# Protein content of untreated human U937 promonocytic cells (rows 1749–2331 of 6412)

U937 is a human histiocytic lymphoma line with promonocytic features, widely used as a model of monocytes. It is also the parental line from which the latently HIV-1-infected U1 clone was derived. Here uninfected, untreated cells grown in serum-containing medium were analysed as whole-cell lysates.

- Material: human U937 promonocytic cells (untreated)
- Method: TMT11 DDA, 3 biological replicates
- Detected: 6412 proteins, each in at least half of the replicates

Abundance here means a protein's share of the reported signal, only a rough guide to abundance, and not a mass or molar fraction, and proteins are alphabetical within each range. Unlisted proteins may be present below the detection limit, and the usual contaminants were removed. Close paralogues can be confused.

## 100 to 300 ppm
- ABCB7
- ACSF2
- APAF1
- ARFGAP2
- ARHGAP25
- ARL3
- ATAD2
- ATP5ME
- ATP5MG
- ATP6V1G1
- ATXN2
- BUB1B
- CD47
- CD93
- CDK2
- CDK5
- CLASP1
- CMAS
- COX6B1
- COX6C
- CTSB
- CTSS
- CUL4B
- DBR1
- DENND3
- DENR
- DPY30
- EIF4G3
- EXOC4
- EXOSC7
- FADS2
- GAA
- GALK1
- GAPVD1
- GIT2
- GK
- GNL2
- GNS
- GOLGA8N
- GOLGB1
- GPD1L
- GPX1
- GYG1
- H1-3
- H2AX
- HGH1
- HIBADH
- HMGN4
- HPF1
- HTT
- IDH3G
- IMPDH1
- ITGA4
- JPT2
- KDM2A
- LGALS9
- MIX23
- MRPS27
- MTHFD2
- NAA25
- NADK2
- NBAS
- NBN
- NCAPG2
- NCF4
- NCOR1
- NDUFA9
- NEDD8
- NOC4L
- NOP16
- NSDHL
- NT5C2
- NUP62
- PAIP2
- PAPOLA
- PLBD2
- POLA2
- PTPA
- RAB21
- RABEP1
- RCN1
- RPF2
- RPS27
- RTN4
- SEC24D
- SFXN1
- SLC1A5
- SNAP23
- SNAP29
- TAX1BP1
- TBC1D4
- TBL2
- TNS3
- TSNAX
- TUBG1
- UBE2L3
- UBXN4
- UFD1
- UTP6
- VAMP7
- WASF2
- WDR33

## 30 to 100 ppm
- AAAS
- AAGAB
- AARS2
- AARSD1
- ABCD3
- ABCF3
- ABRACL
- ACACA
- ACAP1
- ACSL5
- ACY1
- ADA2
- ADAM10
- ADD1
- ADISSP
- ADNP
- ADO
- AFG2A
- AGK
- AKAP1
- AKAP8
- ALDH1B1
- ALDOC
- ANAPC1
- ANKFY1
- ANLN
- AP3S1
- APOBEC3B
- APPL1
- ARAP1
- ARF4
- ARG1
- ARHGEF7
- ARL6IP4
- ARL8B
- ARPC5L
- ARRB2
- ASH2L
- ASL
- ASMTL
- ATAD3B
- ATL2
- ATM
- ATOX1
- ATP2A3
- ATP5F1D
- ATRX
- AUP1
- BASP1
- BAZ1A
- BCAT2
- BDH1
- BLVRA
- BPNT1
- BRAT1
- BTF3L4
- CAPN2
- CAPN7
- CC2D1A
- CCDC12
- CCDC22
- CCDC93
- CCNB1
- CCZ1B
- CDK2AP2
- CDKN2AIP
- CENPF
- CEP170
- CFAP20
- CHAF1B
- CHCHD2
- CHD1
- CHD1L
- CHEK2
- CHID1
- CHMP1A
- CHMP1B
- CIAO1
- CISD2
- CKAP4
- CLASP2
- CLEC2B
- CLIP1
- CNOT3
- COA7
- COASY
- COIL
- COX7A2
- CPOX
- CRYZ
- CSNK1A1
- CSTF2
- CTBP1
- CTDP1
- CTH
- CTSG
- CWC22
- CWC27
- CWF19L1
- DAGLB
- DAP
- DCAF1
- DCTPP1
- DCUN1D5
- DDX24
- DDX55
- DHX29
- DIAPH2
- DIAPH3
- DIDO1
- DIMT1
- DNAAF10
- DNAJC13
- DNAJC17
- DNPH1
- DNTTIP2
- DPF2
- DSTN
- DTYMK
- EED
- EEF1E1
- EEFSEC
- EIF2B4
- EIF4A2
- EIF4E
- EIF6
- ELP2
- ELP3
- EMC1
- EMC8
- EMD
- EMG1
- ENOPH1
- EPB41
- EPS15L1
- ERCC2
- ERI1
- ERLIN2
- ESF1
- EXOC1
- EXOC2
- EXOC7
- EXOSC2
- EXOSC5
- EXOSC8
- EXOSC9
- FAM136A
- FCHSD2
- FIP1L1
- FKBP1A
- FN3KRP
- FNTA
- FOCAD
- GABARAPL2
- GABPA
- GALE
- GATAD2B
- GATD3B
- GCLC
- GDI1
- GGA1
- GIT1
- GLB1
- GLMN
- GLRX5
- GLUL
- GMFG
- GNAI3
- GNAS
- GNB1
- GNL1
- GOLGA4
- GORASP2
- GRHPR
- GSK3B
- GSN
- GTF3C3
- GTF3C4
- GYS1
- H1-0
- H1-2
- HCK
- HEBP2
- HEXIM1
- HIP1
- HLA-A
- HLTF
- HM13
- HNMT
- HNRNPH2
- HOMER3
- HSD17B11
- HSDL2
- IGF2BP2
- IKZF1
- IL16
- ILVBL
- INPPL1
- INTS3
- IPO11
- IRF2BP1
- IRGQ
- ISY1
- ITGA5
- ITPA
- ITSN2
- KBTBD11
- KEAP1
- KIF22
- KPNA3
- KPNA4
- KPNA6
- KRR1
- KYAT3
- LARP4B
- LARS2
- LNPEP
- LPXN
- LSG1
- LSM12
- LSM4
- LSM8
- LSS
- LUC7L
- LZIC
- MAGT1
- MAK16
- MAP2K1
- MAP7D3
- MBD3
- MECR
- MEMO1
- MIS18A
- MKRN2
- MLH1
- MOB1B
- MORC3
- MRI1
- MRPL1
- MRPL19
- MRPL37
- MRPS22
- MRPS5
- MT-ATP8
- MTHFR
- MTMR6
- MYH14
- NCAM1
- NCAPD3
- NCBP3
- NCDN
- NCLN
- NDRG1
- NDUFA10
- NDUFAF4
- NDUFB10
- NECAP2
- NELFA
- NELFCD
- NEMF
- NENF
- NGLY1
- NHLRC2
- NIPSNAP1
- NPC2
- NPLOC4
- NPM3
- NUBP1
- NUDCD2
- NUDT4
- NUF2
- NUP188
- NUP37
- NUP54
- NVL
- OCIAD1
- OGA
- OGFOD1
- ORC2
- ORC3
- OTUD6B
- OTULIN
- P3H1
- PAFAH1B2
- PAIP1
- PARVG
- PAXBP1
- PCM1
- PCYT1A
- PCYT2
- PDE12
- PDIA5
- PDLIM5
- PDLIM7
- PDXDC1
- PDXK
- PEF1
- PELO
- PEX14
- PEX19
- PGP
- PICALM
- PIGT
- PIK3C3
- PIK3CD
- PIK3R1
- PIN4
- PLCB3
- PLPBP
- PNO1
- POLDIP2
- POLE
- POLR1E
- POLR2H
- POLR3B
- PPCS
- PPM1F
- PPP1R10
- PPP1R14B
- PPP4R2
- PPP6R1
- PRC1
- PRCP
- PRDX4
- PRKAA1
- PRKAG1
- PRMT3
- PRPF38A
- PSMB5
- PSPH
- PTCD3
- PTDSS1
- PTPN1
- PTPN23
- PTPN7
- PTRH2
- PUM1
- PURB
- QNG1
- QRICH1
- QTRT1
- RABGGTA
- RAC1
- RALBP1
- RANBP3
- RASSF2
- RBBP6
- RBM12B
- RBM19
- RBM27
- RBM28
- RBM8A
- RBPJ
- RCL1
- RCN2
- REL
- RELA
- REPS1
- RER1
- REXO2
- RGS10
- RIOX2
- RMDN1
- RNF113A
- RNF114
- RPA3
- RSF1
- RSRC2
- RTCA
- SAP30BP
- SAR1A
- SASH3
- SCAF4
- SCAMP1
- SCPEP1
- SEC16A
- SEC23A
- SEC61A1
- SELENOF
- SEPHS1
- SETD3
- SF3B4
- SHCBP1
- SLBP
- SLC16A1
- SLC25A10
- SLC25A13
- SLC4A1AP
- SMARCA2
- SMARCAD1
- SMC5
- SMC6
- SMNDC1
- SNF8
- SNX12
- SNX27
- SORL1
- SPC24
- SPTLC1
- SPTLC2
- SSR1
- SSR4
- SSU72
- STAMBP
- STAU1
- STAU2
- STING1
- STK39
- STOM
- STX7
- SUMF2
- TAOK3
- TARS2
- TBCE
- TBXAS1
- TDP2
- TELO2
- TERF2IP
- TFG
- THOC7
- THUMPD3
- TIMM13
- TKFC
- TM9SF2
- TM9SF3
- TMCO1
- TMED9
- TMEM109
- TMX3
- TOMM40
- TOMM5
- TP53BP1
- TRAPPC8
- TRIP11
- TRRAP
- TSG101
- TST
- TTC27
- TTC4
- TTF2
- TXLNG
- TXNDC17
- UBA5
- UBAP2
- UBE2G2
- UBE2V1
- UBE2V2
- UBE4A
- UBFD1
- UBLCP1
- UBXN7
- UFC1
- UNC13D
- UPF2
- UQCRH
- UROD
- USP15
- USP24
- USP4
- USP47
- USP48
- UTP18
- UTP20
- VAC14
- VAPB
- VCPIP1
- VPS16
- VPS25
- VPS33A
- WASHC5
- WDFY4
- WDR11
- WDR18
- WDR70
- WDR74
- WNK1
- WTAP
- YJU2
- YTHDC2
- YY1
- ZC3H14